**Pde3b, cGMP-inhibited 3',5'-cyclic phosphodiesterase 3B in Rattus norvegicus [Q63085]**

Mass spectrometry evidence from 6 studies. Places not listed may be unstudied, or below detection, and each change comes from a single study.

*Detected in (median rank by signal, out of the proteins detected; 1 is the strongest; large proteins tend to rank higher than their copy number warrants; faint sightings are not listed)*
• INS-1E cells | no. 1900 of 10000 (1 study)
• INS-1 832/13 cells | no. 2100 of 3200 (1 study)
• INS-1 cells | no. 2900 of 5000 (1 study)
• R28 cells | no. 2800 of 4200 (1 study)

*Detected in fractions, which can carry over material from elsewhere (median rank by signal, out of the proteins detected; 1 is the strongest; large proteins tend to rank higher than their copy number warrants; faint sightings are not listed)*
• INS-1E cells, membranes | no. 920 of 9300 (1 study)
• INS-1E cells, nucleus | no. 2500 of 9300 (1 study)

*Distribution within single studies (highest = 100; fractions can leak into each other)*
• fractions of INS-1E cells: membranes 100, whole 41, nucleus 28, cytoplasm 4

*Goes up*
• NHE6 knockout vs wild type — hippocampus of 8.5-month-old male rats — 1.8x (n=7)

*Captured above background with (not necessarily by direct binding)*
• PDE3A1-mCherry pull-down vs mCherry alone — RFP-Trap pull-downs from neonatal rat ventricular myocytes — quantified only in PDE3A1 bait (n=3)

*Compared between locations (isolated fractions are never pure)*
• cytoplasm vs total lysate — Rattus norvegicus INS-1E cells — 15x lower (n=3)
• membrane fraction vs total lysate — Rattus norvegicus INS-1E cells — 2x higher (n=3)